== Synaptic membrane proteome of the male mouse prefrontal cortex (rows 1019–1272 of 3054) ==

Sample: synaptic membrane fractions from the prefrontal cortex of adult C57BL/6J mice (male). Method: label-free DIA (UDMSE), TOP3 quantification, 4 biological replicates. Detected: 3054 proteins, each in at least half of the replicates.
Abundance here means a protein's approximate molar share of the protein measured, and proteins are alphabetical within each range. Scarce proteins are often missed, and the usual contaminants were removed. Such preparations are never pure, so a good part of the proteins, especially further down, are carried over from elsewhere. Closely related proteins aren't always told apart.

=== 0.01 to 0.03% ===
Abcb7 (Iron-sulfur clusters transporter ABCB7, mitochondrial); Abcd3 (ATP-binding cassette sub-family D member 3); Abhd16a (Phosphatidylserine lipase ABHD16A); Abhd6 (Monoacylglycerol lipase ABHD6); Abi1 (Abl interactor 1); Abi2 (Abl interactor 2); Acaca (Acetyl-CoA carboxylase 1); Acadl (Long-chain specific acyl-CoA dehydrogenase, mitochondrial); Acadsb (Short/branched chain specific acyl-CoA dehydrogenase, mitochondrial); Acot2 (Acyl-coenzyme A thioesterase 2, mitochondrial); Acsbg1 (Long-chain-fatty-acid--CoA ligase ACSBG1); Actr1a (Alpha-centractin); Adgrb1 (Adhesion G protein-coupled receptor B1); Adgrb2 (Adhesion G protein-coupled receptor B2); Ahcyl2 (Putative adenosylhomocysteinase 3); Ak3 (GTP:AMP phosphotransferase AK3, mitochondrial); Aldh1b1 (Aldehyde dehydrogenase X, mitochondrial); Aldob (Fructose-bisphosphate aldolase B); Anxa2 (Annexin A2); Ap3d1 (AP-3 complex subunit delta-1); Apool (MICOS complex subunit Mic27).
App (Amyloid-beta precursor protein); Arhgap39 (Rho GTPase-activating protein 39); Arhgap44 (Rho GTPase-activating protein 44); Arhgef7 (Rho guanine nucleotide exchange factor 7); Arl6ip5 (PRA1 family protein 3); Arl8b (ADP-ribosylation factor-like protein 8B); Armc1 (Armadillo repeat-containing protein 1); Atp6v1g1 (V-type proton ATPase subunit G 1); Bcap31 (B-cell receptor-associated protein 31); Bcas1 (Breast carcinoma-amplified sequence 1 homolog); Brsk1 (Serine/threonine-protein kinase BRSK1); Cacna1a (Voltage-dependent P/Q-type calcium channel subunit alpha-1A); Cacna2d3 (Voltage-dependent calcium channel subunit alpha-2/delta-3); Cacnb1 (Voltage-dependent L-type calcium channel subunit beta-1); Cacnb3 (Voltage-dependent L-type calcium channel subunit beta-3); Camsap1 (Calmodulin-regulated spectrin-associated protein 1); Ccdc127 (Coiled-coil domain-containing protein 127); Ccdc177 (Coiled-coil domain-containing protein 177); Ccdc47 (PAT complex subunit CCDC47); Ccdc88a (Girdin); Cct5 (T-complex protein 1 subunit epsilon).
Cdc37 (Hsp90 co-chaperone Cdc37); Cdh10 (Cadherin-10); Cdh13 (Cadherin-13); Cdipt (CDP-diacylglycerol--inositol 3-phosphatidyltransferase); Cdkl5 (Cyclin-dependent kinase-like 5); Cep170b (Centrosomal protein of 170 kDa protein B); Cep85 (Centrosomal protein of 85 kDa); Chd1 (Chromodomain-helicase-DNA-binding protein 1); Chmp4b (Charged multivesicular body protein 4b); Cisd3 (CDGSH iron-sulfur domain-containing protein 3, mitochondrial); Clptm1 (Putative lipid scramblase CLPTM1); Clta (Clathrin light chain A); Clu (Clusterin); Coa3 (Cytochrome c oxidase assembly factor 3 homolog, mitochondrial); Coro1c (Coronin-1C); Cplx2 (Complexin-2); Cpt1c (Palmitoyl thioesterase CPT1C); Crym (Ketimine reductase mu-crystallin); Cttn (Src substrate cortactin); Cyld (Ubiquitin carboxyl-terminal hydrolase CYLD); Dbnl (Drebrin-like protein).
Ddah1 (N(G),N(G)-dimethylarginine dimethylaminohydrolase 1); Ddost (Dolichyl-diphosphooligosaccharide--protein glycosyltransferase 48 kDa subunit); Ddx17 (Probable ATP-dependent RNA helicase DDX17); Ddx5 (Probable ATP-dependent RNA helicase DDX5); Dnah2 (Dynein axonemal heavy chain 2); Dock10 (Dedicator of cytokinesis protein 10); Dusp3 (Dual specificity protein phosphatase 3); Eef1b (Elongation factor 1-beta); Eef1d (Elongation factor 1-delta); Elfn2 (Protein phosphatase 1 regulatory subunit 29); Elmo2 (Engulfment and cell motility protein 2); Eloc (Elongin-C); Epn1 (Epsin-1); Eps8l2 (Epidermal growth factor receptor kinase substrate 8-like protein 2); Ezr (Ezrin); Fam162a (Protein FAM162A); Fam177a1 (Protein FAM177A1); Fam210a (Protein FAM210A); Fbxo2 (F-box only protein 2); Fis1 (Mitochondrial fission 1 protein); Fmnl2 (Formin-like protein 2).
Frmpd4 (FERM and PDZ domain-containing protein 4); Gabra2 (Gamma-aminobutyric acid receptor subunit alpha-2); Gabra3 (Gamma-aminobutyric acid receptor subunit alpha-3); Gabrb1 (Gamma-aminobutyric acid receptor subunit beta-1); Gcc2 (GRIP and coiled-coil domain-containing protein 2); Gcn1 (Stalled ribosome sensor GCN1); Gdpd1 (Lysophospholipase D GDPD1); Get3 (ATPase GET3); Gnai3 (Guanine nucleotide-binding protein G(i) subunit alpha-3); Gnal (Guanine nucleotide-binding protein G(olf) subunit alpha); Gnb4 (Guanine nucleotide-binding protein subunit beta-4); Gng4 (Guanine nucleotide-binding protein G(I)/G(S)/G(O) subunit gamma-4); Gpx4 (Phospholipid hydroperoxide glutathione peroxidase GPX4); Grid2 (Glutamate receptor ionotropic, delta-2); Grm5 (Metabotropic glutamate receptor 5); Grm7 (Metabotropic glutamate receptor 7); Grpel1 (GrpE protein homolog 1, mitochondrial); Gsk3a (Glycogen synthase kinase-3 alpha); Gsn (Gelsolin); Gstp1 (Glutathione S-transferase P 1); Gvin1 (Interferon-induced very large GTPase 1).
Hpca (Neuron-specific calcium-binding protein hippocalcin); Hsd17b12 (Very-long-chain 3-oxoacyl-CoA reductase); Hsd17b4 (Peroxisomal multifunctional enzyme type 2); Hspa4l (Heat shock 70 kDa protein 4L); Inpp4a (Inositol polyphosphate-4-phosphatase type I A); Itpka (Inositol-trisphosphate 3-kinase A); Ivd (Isovaleryl-CoA dehydrogenase, mitochondrial); Kcnab2 (Voltage-gated potassium channel subunit beta-2); Kcnj4 (Inward rectifier potassium channel 4); Kctd16 (BTB/POZ domain-containing protein KCTD16); Kif11 (Kinesin-like protein KIF11); Kif15 (Kinesin-like protein KIF15); Kmt2a (Histone-lysine N-methyltransferase 2A); Lactb (Serine beta-lactamase-like protein LACTB, mitochondrial); Lap3 (Cytosol aminopeptidase); Lars1 (Leucine--tRNA ligase, cytoplasmic); Letmd1 (LETM1 domain-containing protein 1); Llgl1 (Lethal(2) giant larvae protein homolog 1); Lnpk (Endoplasmic reticulum junction formation protein lunapark); Lrrc57 (Leucine-rich repeat-containing protein 57); Lynx1 (Ly-6/neurotoxin-like protein 1).
Lzts1 (Leucine zipper putative tumor suppressor 1); Madd (MAP kinase-activating death domain protein); Mapk1 (Mitogen-activated protein kinase 1); Micos13 (MICOS complex subunit MIC13); Mink1 (Misshapen-like kinase 1); Mlf2 (Myeloid leukemia factor 2); Mrps34 (Small ribosomal subunit protein mS34); Mtdh (Protein LYRIC); Mtnd5 (NADH-ubiquinone oxidoreductase chain 5); Myh11 (Myosin-11); Myh6 (Myosin-6); Nckipsd (NCK-interacting protein with SH3 domain); Ndrg1 (Protein NDRG1); Ndufa12 (NADH dehydrogenase [ubiquinone] 1 alpha subcomplex subunit 12); Ndufa6 (NADH dehydrogenase [ubiquinone] 1 alpha subcomplex subunit 6); Ndufaf3 (NADH dehydrogenase [ubiquinone] 1 alpha subcomplex assembly factor 3); Ndufv3 (NADH dehydrogenase [ubiquinone] flavoprotein 3, mitochondrial); Nebl (LIM zinc-binding domain-containing Nebulette); Nedd4l (E3 ubiquitin-protein ligase NEDD4-like); Ngef (Ephexin-1); Nipsnap2 (Protein NipSnap homolog 2).
Nomo1 (BOS complex subunit NOMO1); Oat (Ornithine aminotransferase, mitochondrial); Ogt (UDP-N-acetylglucosamine--peptide N-acetylglucosaminyltransferase 110 kDa subunit); Olfm2 (Noelin-2); Omg (Oligodendrocyte-myelin glycoprotein); Opa3 (Optic atrophy 3 protein homolog); Oxr1 (Oxidation resistance protein 1); Pcbp2 (Poly(rC)-binding protein 2); Pck2 (Phosphoenolpyruvate carboxykinase [GTP], mitochondrial); Pdia4 (Protein disulfide-isomerase A4); Pdk3 ([Pyruvate dehydrogenase (acetyl-transferring)] kinase isozyme 3, mitochondrial); Pfkl (ATP-dependent 6-phosphofructokinase, liver type); Phgdh (D-3-phosphoglycerate dehydrogenase); Pip4k2b (Phosphatidylinositol 5-phosphate 4-kinase type-2 beta); Pip5k1c (Phosphatidylinositol 4-phosphate 5-kinase type-1 gamma); Pitrm1 (Presequence protease, mitochondrial); Plxna4 (Plexin-A4); Pmpcb (Mitochondrial-processing peptidase subunit beta); Polq (DNA polymerase theta); Ppa2 (Inorganic pyrophosphatase 2, mitochondrial); Ppib (Peptidyl-prolyl cis-trans isomerase B).
Ppp2r5e (Serine/threonine-protein phosphatase 2A 56 kDa regulatory subunit epsilon isoform); Ppp3cb (Serine/threonine-protein phosphatase 2B catalytic subunit beta isoform); Prdx1 (Peroxiredoxin-1); Prkar1a (cAMP-dependent protein kinase type I-alpha regulatory subunit); Prkar1b (cAMP-dependent protein kinase type I-beta regulatory subunit); Prkcsh (Glucosidase 2 subunit beta); Prrt3 (Proline-rich transmembrane protein 3); Psma5 (Proteasome subunit alpha type-5); Psmc2 (26S proteasome regulatory subunit 7); Ptrh2 (Peptidyl-tRNA hydrolase 2, mitochondrial); Purb (Transcriptional regulator protein Pur-beta); Rab11fip5 (Rab11 family-interacting protein 5); Rab24 (Ras-related protein Rab-24); Rab2b (Ras-related protein Rab-2B); Rabgap1 (Rab GTPase-activating protein 1); Rac2 (Ras-related C3 botulinum toxin substrate 2); Rap1a (Ras-related protein Rap-1A); Rbmx (RNA-binding motif protein, X chromosome); Rdh14 (Retinol dehydrogenase 14); Rhog (Rho-related GTP-binding protein RhoG); Rock2 (Rho-associated protein kinase 2).
Rogdi (Protein rogdi homolog); Rpl10a (Large ribosomal subunit protein uL1); Rpl13 (Large ribosomal subunit protein eL13); Rpl21 (Large ribosomal subunit protein eL21); Rpl22 (Large ribosomal subunit protein eL22); Rpl24 (Large ribosomal subunit protein eL24); Rpl35 (Large ribosomal subunit protein uL29); Rpl37a (Large ribosomal subunit protein eL43); Rpl9 (Large ribosomal subunit protein uL6); Rps2 (Small ribosomal subunit protein uS5); Rps24 (Small ribosomal subunit protein eS24); Rps25 (Small ribosomal subunit protein eS25); Rps7 (Small ribosomal subunit protein eS7); Rufy3 (Protein RUFY3); S1pr1 (Sphingosine 1-phosphate receptor 1); Samd9l (Sterile alpha motif domain-containing protein 9-like); Sbf1 (Myotubularin-related protein 5); Scn1a (Sodium channel protein type 1 subunit alpha); Scrn1 (Secernin-1); Septin2 (Septin-2); Septin9 (Septin-9).
Set (Protein SET); Sez6l2 (Seizure 6-like protein 2); Sfpq (Splicing factor, proline- and glutamine-rich); Shmt2 (Serine hydroxymethyltransferase, mitochondrial); Slc1a4 (Neutral amino acid transporter A); Slc25a13 (Electrogenic aspartate/glutamate antiporter SLC25A13, mitochondrial); Slc30a9 (Proton-coupled zinc antiporter SLC30A9, mitochondrial); Slc7a5 (Large neutral amino acids transporter small subunit 1); Sorbs1 (Sorbin and SH3 domain-containing protein 1); Spef2 (Sperm flagellar protein 2); Spta1 (Spectrin alpha chain, erythrocytic 1); Srgap2 (SLIT-ROBO Rho GTPase-activating protein 2); Srprb (Signal recognition particle receptor subunit beta); Srr (Serine racemase); Stmn1 (Stathmin); Strn (Striatin); Syt5 (Synaptotagmin-5); Tbc1d24 (TBC1 domain family member 24); Tdrkh (Tudor and KH domain-containing protein); Timm10b (Mitochondrial import inner membrane translocase subunit Tim10 B); Timm22 (Mitochondrial import inner membrane translocase subunit Tim22).
Timm8a1 (Mitochondrial import inner membrane translocase subunit Tim8 A); Timmdc1 (Complex I assembly factor TIMMDC1, mitochondrial); Tjp1 (Tight junction protein 1); Tln1 (Talin-1); Tln2 (Talin-2); Tmx4 (Thioredoxin-related transmembrane protein 4); Tnik (Traf2 and NCK-interacting protein kinase); Tomm7 (Mitochondrial import receptor subunit TOM7 homolog); Traf3 (TNF receptor-associated factor 3); Trap1 (Heat shock protein 75 kDa, mitochondrial); Trim2 (Tripartite motif-containing protein 2); Trim46 (Tripartite motif-containing protein 46); Trio (Triple functional domain protein); Triobp (TRIO and F-actin-binding protein); Tst (Thiosulfate sulfurtransferase); Ttc7b (Tetratricopeptide repeat protein 7B); Tyk2 (Non-receptor tyrosine-protein kinase TYK2); Ube4b (Ubiquitin conjugation factor E4 B); Ubr4 (E3 ubiquitin-protein ligase UBR4); Vcan (Versican core protein); Vcl (Vinculin).
Wdr7 (WD repeat-containing protein 7); Yme1l1 (ATP-dependent zinc metalloprotease YME1L1).